# Taurohyodeoxycholic acid

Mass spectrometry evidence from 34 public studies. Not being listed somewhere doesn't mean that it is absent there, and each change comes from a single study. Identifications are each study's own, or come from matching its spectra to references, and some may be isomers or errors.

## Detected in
- blood serum (Homo sapiens) | 5 studies
- blood serum (Mus musculus) | 4 studies
- feces (Homo sapiens) | 3 studies
- feces (Mus musculus) | 3 studies
- blood plasma (Mus musculus) | 3 studies
- blood plasma (Rattus norvegicus) | 3 studies
- cecal contents (Mus musculus) | 2 studies
- right ventricle (Rattus norvegicus) | 2 studies
- cecum (Gallus gallus) | 1 study
- cecum (Gallus gallus with Campylobacter jejuni) | 1 study
- xenograft tumor (Homo sapiens with Mus musculus) | 1 study
- blood plasma (Homo sapiens) | 1 study
- liver (Mus musculus) | 1 study
- gut contents (Mus musculus) | 1 study
- small intestine contents (Mus musculus) | 1 study
- cecal contents (Mus musculus with Clostridioides difficile) | 1 study
- blood plasma (Mus musculus with Plasmodium chabaudi) | 1 study
- colon contents (Mus musculus) | 1 study
- colon mucosa (Mus musculus) | 1 study
- proximal small intestine contents (Mus musculus) | 1 study
- mid small intestine contents (Mus musculus) | 1 study
- distal small intestine contents (Mus musculus) | 1 study
- feces (Mus musculus with Limosilactobacillus reuteri) | 1 study
- gallbladder (Mus musculus) | 1 study
- intestine (Mus musculus) | 1 study
- gastrocnemius muscle (Rattus norvegicus) | 1 study
- lung (Rattus norvegicus) | 1 study
- liver (Rattus norvegicus) | 1 study
- brown adipose tissue (Rattus norvegicus) | 1 study
- kidney (Rattus norvegicus) | 1 study
- heart (Rattus norvegicus) | 1 study

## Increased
- Plasmodium chabaudi infection vs uninfected [plasma of female NZO/HILtJ mice]: 4.1-fold (n=10)
- chronic 1% CCl4 vs olive oil control [serum of adult mice]: 1.7-fold (n=6)
- acute 1% CCl4 (single dose) vs olive oil control [serum of adult mice]: 6.3-fold (n=6)
- acute 5% CCl4 (single dose) vs olive oil control [serum of adult mice]: 3.9-fold (n=6)
- amoxicillin vs vehicle [luminal contents of the distal small intestine of C57BL/6 mice]: 3.9-fold (n=6)
- monocrotaline with vehicle vs control [right ventricular free wall of adult male rats]: 3.1-fold (n=10)

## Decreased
- 30 h after C. difficile challenge vs before challenge [cecal content of cefoperazone-treated adult C57BL/6 mice]: 9.5-fold (n=7)
- restraint stress (collected 45 min later) vs naive [caecal contents of adult male conventional C57BL/6J mice]: 3.6-fold (n=7)
- 2% cholestyramine diet vs control diet, day 14 [feces of female C57BL/6 mice]: 3.7-fold (n=6)
- 2% cholestyramine diet vs control diet, day 21 [feces of female C57BL/6 mice]: 4.3-fold (n=6)
- 2% cholestyramine diet vs control diet, day 28 [feces of female C57BL/6 mice]: 3.3-fold (n=6)
- chronic 1% CCl4 vs olive oil control [liver of mice]: 3.3-fold (n=6)
- chronic 5% CCl4 vs olive oil control [liver of mice]: 4.9-fold (n=6)
- chronic 10% CCl4 vs olive oil control [liver of mice]: 8.9-fold (n=6)
- SC144 vs vehicle, both in monocrotaline rats [right ventricular free wall of adult male rats]: 4.5-fold (n=10)